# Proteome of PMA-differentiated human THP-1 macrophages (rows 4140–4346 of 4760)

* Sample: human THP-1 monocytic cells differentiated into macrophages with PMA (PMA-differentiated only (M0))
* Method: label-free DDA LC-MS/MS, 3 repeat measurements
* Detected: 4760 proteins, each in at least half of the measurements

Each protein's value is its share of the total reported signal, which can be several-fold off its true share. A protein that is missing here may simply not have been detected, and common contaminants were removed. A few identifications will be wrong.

Gene,Protein id,Protein,Share (ppm),Found in
CAMK2G,Q13555,Calcium/calmodulin-dependent protein kinase type II subunit gamma,2.8,3/3
KDM2A,Q9Y2K7,Lysine-specific demethylase 2A,2.8,3/3
RBM33,Q96EV2,RNA-binding protein 33,2.8,3/3
KDSR,Q06136,3-ketodihydrosphingosine reductase,2.8,3/3
SMG9,Q9H0W8,Nonsense-mediated mRNA decay factor SMG9,2.8,3/3
ZFYVE1,Q9HBF4,Zinc finger FYVE domain-containing protein 1,2.8,3/3
RAB3A,P20336,Ras-related protein Rab-3A,2.8,3/3
OSBPL9,Q96SU4,Oxysterol-binding protein-related protein 9,2.8,3/3
KIF1B,O60333,Kinesin-like protein KIF1B,2.8,3/3
SPNS1,Q9H2V7,Protein spinster homolog 1,2.8,3/3
RPIA,P49247,Ribose-5-phosphate isomerase,2.8,3/3
SUGP2,Q8IX01,SURP and G-patch domain-containing protein 2,2.8,3/3
ELP2,Q6IA86,Elongator complex protein 2,2.8,3/3
UPF3B,Q9BZI7,Regulator of nonsense transcripts 3B,2.8,3/3
TRAPPC1,Q9Y5R8,Trafficking protein particle complex subunit 1,2.8,3/3
CBR3,O75828,Carbonyl reductase [NADPH] 3,2.8,3/3
SMPD4,Q9NXE4,Sphingomyelin phosphodiesterase 4,2.7,3/3
NDE1,Q9NXR1,Nuclear distribution protein nudE homolog 1,2.7,3/3
TIMM23B,Q5SRD1,Mitochondrial import inner membrane translocase subunit Tim23B,2.7,3/3
PIAS1,O75925,E3 SUMO-protein ligase PIAS1,2.7,3/3
ZCCHC3,Q9NUD5,Zinc finger CCHC domain-containing protein 3,2.7,3/3
FCHSD1,Q86WN1,F-BAR and double SH3 domains protein 1,2.7,3/3
GOLGA8N,F8WBI6,Golgin subfamily A member 8N,2.7,3/3
MT-ND1,P03886,NADH-ubiquinone oxidoreductase chain 1,2.7,3/3
STBD1,O95210,Starch-binding domain-containing protein 1,2.7,3/3
MRPL32,Q9BYC8,Large ribosomal subunit protein bL32m,2.7,2/3
BPTF,Q12830,Nucleosome-remodeling factor subunit BPTF,2.7,3/3
TMEM87B,Q96K49,Transmembrane protein 87B,2.7,2/3
ALDH5A1,P51649,"Succinate-semialdehyde dehydrogenase, mitochondrial",2.7,3/3
COMMD5,Q9GZQ3,COMM domain-containing protein 5,2.7,2/3
DCAF1,Q9Y4B6,DDB1- and CUL4-associated factor 1,2.7,3/3
ZZEF1,O43149,Zinc finger ZZ-type and EF-hand domain-containing protein 1,2.7,3/3
RNF113A,O15541,E3 ubiquitin-protein ligase RNF113A,2.7,3/3
USP24,Q9UPU5,Ubiquitin carboxyl-terminal hydrolase 24,2.7,3/3
CSGALNACT2,Q8N6G5,Chondroitin sulfate N-acetylgalactosaminyltransferase 2,2.7,2/3
ELL,P55199,RNA polymerase II elongation factor ELL,2.7,3/3
KCMF1,Q9P0J7,E3 ubiquitin-protein ligase KCMF1,2.6,3/3
POGLUT3,Q7Z4H8,Protein O-glucosyltransferase 3,2.6,3/3
PSD4,Q8NDX1,PH and SEC7 domain-containing protein 4,2.6,3/3
SAMD4B,Q5PRF9,Protein Smaug homolog 2,2.6,3/3
MORF4L2,Q15014,Mortality factor 4-like protein 2,2.6,3/3
CARD19,Q96LW7,Caspase recruitment domain-containing protein 19,2.6,3/3
MCM3AP,O60318,Germinal-center associated nuclear protein,2.6,3/3
GPR108,Q9NPR9,Protein GPR108,2.6,3/3
GOLGA4,Q13439,Golgin subfamily A member 4,2.6,3/3
SERINC1,Q9NRX5,Serine incorporator 1,2.6,3/3
TBC1D23,Q9NUY8,TBC1 domain family member 23,2.6,3/3
IPO8,O15397,Importin-8,2.6,3/3
DENND10,Q8TCE6,DENN domain-containing protein 10,2.6,3/3
UBE2H,P62256,Ubiquitin-conjugating enzyme E2 H,2.6,3/3
PDPK1,O15530,3-phosphoinositide-dependent protein kinase 1,2.6,3/3
RAB9B,Q9NP90,Ras-related protein Rab-9B,2.6,2/3
GTF2E1,P29083,General transcription factor IIE subunit 1,2.6,3/3
UBE2O,Q9C0C9,(E3-independent) E2 ubiquitin-conjugating enzyme,2.6,3/3
NSD2,O96028,Histone-lysine N-methyltransferase NSD2,2.6,3/3
DHCR7,Q9UBM7,7-dehydrocholesterol reductase,2.6,3/3
RDH14,Q9HBH5,Retinol dehydrogenase 14,2.6,3/3
EGFL7,Q9UHF1,Epidermal growth factor-like protein 7,2.6,3/3
BCAP29,Q9UHQ4,B-cell receptor-associated protein 29,2.5,3/3
ZC3H7A,Q8IWR0,Zinc finger CCCH domain-containing protein 7A,2.5,3/3
NDST1,P52848,Bifunctional heparan sulfate N-deacetylase/N-sulfotransferase 1,2.5,3/3
RPUSD2,Q8IZ73,Pseudouridylate synthase RPUSD2,2.5,3/3
ITCH,Q96J02,E3 ubiquitin-protein ligase Itchy homolog,2.5,3/3
INTS9,Q9NV88,Integrator complex subunit 9,2.5,3/3
VTI1B,Q9UEU0,Vesicle transport through interaction with t-SNAREs homolog 1B,2.5,3/3
CDC37L1,Q7L3B6,Hsp90 co-chaperone Cdc37-like 1,2.5,3/3
IL17RA,Q96F46,Interleukin-17 receptor A,2.5,3/3
RHBDF2,Q6PJF5,Inactive rhomboid protein 2,2.5,2/3
UTP11,Q9Y3A2,Probable U3 small nucleolar RNA-associated protein 11,2.5,3/3
IL15RA,Q13261,Interleukin-15 receptor subunit alpha,2.5,2/3
MCU,Q8NE86,"Calcium uniporter protein, mitochondrial",2.5,3/3
PDE6D,O43924,"Retinal rod rhodopsin-sensitive cGMP 3',5'-cyclic phosphodiesterase subunit delta",2.5,3/3
USP11,P51784,Ubiquitin carboxyl-terminal hydrolase 11,2.5,3/3
GALE,Q14376,UDP-glucose 4-epimerase,2.5,3/3
PHF10,Q8WUB8,PHD finger protein 10,2.5,3/3
METTL1,Q9UBP6,tRNA (guanine-N(7)-)-methyltransferase,2.5,3/3
LRP12,Q9Y561,Low-density lipoprotein receptor-related protein 12,2.5,3/3
TRPS1,Q9UHF7,Zinc finger transcription factor Trps1,2.5,3/3
RMND5A,Q9H871,E3 ubiquitin-protein transferase RMND5A,2.4,2/3
RIOK1,Q9BRS2,Serine/threonine-protein kinase RIO1,2.4,3/3
VAV2,P52735,Guanine nucleotide exchange factor VAV2,2.4,3/3
C1orf198,Q9H425,Uncharacterized protein C1orf198,2.4,3/3
ARFGEF2,Q9Y6D5,Brefeldin A-inhibited guanine nucleotide-exchange protein 2,2.4,3/3
FOSL1,P15407,Fos-related antigen 1,2.4,3/3
CLASRP,Q8N2M8,CLK4-associating serine/arginine rich protein,2.4,3/3
ANKRD17,O75179,Ankyrin repeat domain-containing protein 17,2.4,3/3
TMX4,Q9H1E5,Thioredoxin-related transmembrane protein 4,2.4,3/3
EMB,Q6PCB8,Embigin,2.4,3/3
RNASEL,Q05823,2-5A-dependent ribonuclease,2.4,3/3
L3HYPDH,Q96EM0,Trans-3-hydroxy-L-proline dehydratase,2.4,3/3
PRKACB,P22694,cAMP-dependent protein kinase catalytic subunit beta,2.4,3/3
PLEKHF2,Q9H8W4,Pleckstrin homology domain-containing family F member 2,2.4,3/3
PARVA,Q9NVD7,Alpha-parvin,2.4,3/3
FAM162A,Q96A26,Protein FAM162A,2.4,3/3
TMEM164,Q5U3C3,Transmembrane protein 164,2.4,3/3
GIMAP5,Q96F15,GTPase IMAP family member 5,2.4,3/3
SNRNP27,Q8WVK2,U4/U6.U5 small nuclear ribonucleoprotein 27 kDa protein,2.4,3/3
RNF14,Q9UBS8,E3 ubiquitin-protein ligase RNF14,2.4,3/3
FOXRED1,Q96CU9,FAD-dependent oxidoreductase domain-containing protein 1,2.4,3/3
RMND1,Q9NWS8,Required for meiotic nuclear division protein 1 homolog,2.4,3/3
LAMC1,P11047,Laminin subunit gamma-1,2.3,3/3
SLC25A12,O75746,"Electrogenic aspartate/glutamate antiporter SLC25A12, mitochondrial",2.3,3/3
TAGLN3,Q9UI15,Transgelin-3,2.3,3/3
RETREG3,Q86VR2,Reticulophagy regulator 3,2.3,3/3
ERCC2,P18074,General transcription and DNA repair factor IIH helicase subunit XPD,2.3,3/3
MT-ND5,P03915,NADH-ubiquinone oxidoreductase chain 5,2.3,3/3
DHX16,O60231,Pre-mRNA-splicing factor ATP-dependent RNA helicase DHX16,2.3,3/3
KDM5C,P41229,Lysine-specific demethylase 5C,2.3,2/3
CYB5R2,Q6BCY4,NADH-cytochrome b5 reductase 2,2.3,3/3
COMMD6,Q7Z4G1,COMM domain-containing protein 6,2.3,3/3
FECH,P22830,"Ferrochelatase, mitochondrial",2.3,3/3
MRGBP,Q9NV56,MRG/MORF4L-binding protein,2.3,3/3
COL7A1,Q02388,Collagen alpha-1(VII) chain,2.3,3/3
TRIM24,O15164,Transcription intermediary factor 1-alpha,2.3,2/3
SLC7A1,P30825,High affinity cationic amino acid transporter 1,2.3,3/3
DGLUCY,Q7Z3D6,"D-glutamate cyclase, mitochondrial",2.3,3/3
HDDC3,Q8N4P3,"Guanosine-3',5'-bis(diphosphate) 3'-pyrophosphohydrolase MESH1",2.3,3/3
TPRN,Q4KMQ1,Taperin,2.3,3/3
WDR46,O15213,WD repeat-containing protein 46,2.3,3/3
KIF13B,Q9NQT8,Kinesin-like protein KIF13B,2.3,3/3
ITGA6,P23229,Integrin alpha-6,2.3,3/3
RC3H1,Q5TC82,Roquin-1,2.3,2/3
UQCC1,Q9NVA1,Ubiquinol-cytochrome c reductase complex assembly factor 1,2.3,3/3
CPVL,Q9H3G5,Probable serine carboxypeptidase CPVL,2.3,3/3
RABIF,P47224,Guanine nucleotide exchange factor MSS4,2.3,3/3
RPS19BP1,Q86WX3,Active regulator of SIRT1,2.2,3/3
SFXN4,Q6P4A7,Sideroflexin-4,2.2,3/3
ACOD1,A6NK06,Cis-aconitate decarboxylase,2.2,3/3
TMUB1,Q9BVT8,Transmembrane and ubiquitin-like domain-containing protein 1,2.2,3/3
CCL20,P78556,C-C motif chemokine 20,2.2,3/3
TNIK,Q9UKE5,TRAF2 and NCK-interacting protein kinase,2.2,2/3
LRIF1,Q5T3J3,Ligand-dependent nuclear receptor-interacting factor 1,2.2,3/3
KCTD5,Q9NXV2,BTB/POZ domain-containing protein KCTD5,2.2,2/3
PCF11,O94913,Pre-mRNA cleavage complex 2 protein Pcf11,2.2,3/3
KIN,O60870,DNA/RNA-binding protein KIN17,2.2,3/3
BTBD7,Q9P203,BTB/POZ domain-containing protein 7,2.2,3/3
DIP2B,Q9P265,Disco-interacting protein 2 homolog B,2.2,3/3
SLC43A3,Q8NBI5,Equilibrative nucleobase transporter 1,2.2,2/3
INTS10,Q9NVR2,Integrator complex subunit 10,2.2,3/3
MED15,Q96RN5,Mediator of RNA polymerase II transcription subunit 15,2.2,3/3
MTFR1L,Q9H019,Mitochondrial fission regulator 1-like,2.2,3/3
LYSMD2,Q8IV50,LysM and putative peptidoglycan-binding domain-containing protein 2,2.2,3/3
PNPLA2,Q96AD5,Patatin-like phospholipase domain-containing protein 2,2.2,3/3
WAC,Q9BTA9,WW domain-containing adapter protein with coiled-coil,2.2,3/3
QSOX2,Q6ZRP7,Sulfhydryl oxidase 2,2.1,3/3
GDAP2,Q9NXN4,Ganglioside-induced differentiation-associated protein 2,2.1,2/3
CCDC32,Q9BV29,Coiled-coil domain-containing protein 32,2.1,3/3
CBLB,Q13191,E3 ubiquitin-protein ligase CBL-B,2.1,3/3
SEC11C,Q9BY50,Signal peptidase complex catalytic subunit SEC11C,2.1,3/3
ARID3A,Q99856,AT-rich interactive domain-containing protein 3A,2.1,3/3
ZNHIT2,Q9UHR6,Zinc finger HIT domain-containing protein 2,2.1,3/3
TEX2,Q8IWB9,Testis-expressed protein 2,2.1,3/3
CCDC9,Q9Y3X0,Coiled-coil domain-containing protein 9,2.1,3/3
TMEM41A,Q96HV5,Transmembrane protein 41A,2.1,3/3
PVR,P15151,Poliovirus receptor,2.1,3/3
PIP4P1,Q86T03,"Type 1 phosphatidylinositol 4,5-bisphosphate 4-phosphatase",2.1,3/3
CYLD,Q9NQC7,Ubiquitin carboxyl-terminal hydrolase CYLD,2.1,3/3
URI1,O94763,Unconventional prefoldin RPB5 interactor 1,2.1,2/3
FBXO22,Q8NEZ5,F-box only protein 22,2.1,3/3
DENND4A,Q7Z401,C-myc promoter-binding protein,2.1,3/3
ALG2,Q9H553,"Alpha-1,3/1,6-mannosyltransferase ALG2",2.1,3/3
MRPS11,P82912,Small ribosomal subunit protein uS11m,2,3/3
ZDHHC13,Q8IUH4,Palmitoyltransferase ZDHHC13,2,3/3
HSD17B7,P56937,3-keto-steroid reductase/17-beta-hydroxysteroid dehydrogenase 7,2,3/3
SVIL,O95425,Supervillin,2,3/3
KEAP1,Q14145,Kelch-like ECH-associated protein 1,2,3/3
MPHOSPH6,Q99547,M-phase phosphoprotein 6,2,3/3
PPP3CC,P48454,Serine/threonine-protein phosphatase 2B catalytic subunit gamma isoform,2,2/3
MT-ND4,P03905,NADH-ubiquinone oxidoreductase chain 4,2,3/3
TFE3,P19532,Transcription factor E3,2,3/3
PYGM,P11217,"Glycogen phosphorylase, muscle form",2,3/3
MSI2,Q96DH6,RNA-binding protein Musashi homolog 2,2,3/3
TAF12,Q16514,Transcription initiation factor TFIID subunit 12,2,3/3
UNC119B,A6NIH7,Protein unc-119 homolog B,2,3/3
RASSF2,P50749,Ras association domain-containing protein 2,2,3/3
AHCYL2,Q96HN2,Adenosylhomocysteinase 3,2,3/3
SETD7,Q8WTS6,Histone-lysine N-methyltransferase SETD7,2,3/3
MRPS25,P82663,Small ribosomal subunit protein mS25,2,3/3
CRYL1,Q9Y2S2,Lambda-crystallin homolog,2,3/3
TMOD1,P28289,Tropomodulin-1,2,3/3
RAB23,Q9ULC3,Ras-related protein Rab-23,2,3/3
AGO1,Q9UL18,Protein argonaute-1,2,2/3
ANKMY2,Q8IV38,Ankyrin repeat and MYND domain-containing protein 2,2,3/3
LYZ,P61626,Lysozyme C,1.9,3/3
BNIP2,Q12982,BCL2/adenovirus E1B 19 kDa protein-interacting protein 2,1.9,3/3
ELAC2,Q9BQ52,Zinc phosphodiesterase ELAC protein 2,1.9,2/3
ATP2A3,Q93084,Sarcoplasmic/endoplasmic reticulum calcium ATPase 3,1.9,3/3
TOR2A,Q5JU69,Torsin-2A,1.9,3/3
RELCH,Q9P260,RAB11-binding protein RELCH,1.9,3/3
NOM1,Q5C9Z4,Nucleolar MIF4G domain-containing protein 1,1.9,3/3
RPF1,Q9H9Y2,Ribosome production factor 1,1.9,3/3
PLD4,Q96BZ4,5'-3' exonuclease PLD4,1.9,3/3
VPS37C,A5D8V6,Vacuolar protein sorting-associated protein 37C,1.9,3/3
CKS1B,P61024,Cyclin-dependent kinases regulatory subunit 1,1.9,3/3
POU2F2,P09086,"POU domain, class 2, transcription factor 2",1.9,3/3
DNM3,Q9UQ16,Dynamin-3,1.9,3/3
PPP2R1B,P30154,Serine/threonine-protein phosphatase 2A 65 kDa regulatory subunit A beta isoform,1.9,3/3
VMA22,Q96NT0,Vacuolar ATPase assembly protein VMA22,1.9,3/3
TM9SF1,O15321,Transmembrane 9 superfamily member 1,1.9,3/3
VAT1L,Q9HCJ6,Synaptic vesicle membrane protein VAT-1 homolog-like,1.9,3/3
SLC25A15,Q9Y619,Mitochondrial ornithine transporter 1,1.9,3/3
ARSA,P15289,Arylsulfatase A,1.9,3/3
FUCA2,Q9BTY2,Plasma alpha-L-fucosidase,1.9,3/3
KIDINS220,Q9ULH0,Kinase D-interacting substrate of 220 kDa,1.9,2/3
SPINT1,O43278,Kunitz-type protease inhibitor 1,1.9,3/3
SLBP,Q14493,Histone RNA hairpin-binding protein,1.9,3/3
RTN2,O75298,Reticulon-2,1.9,2/3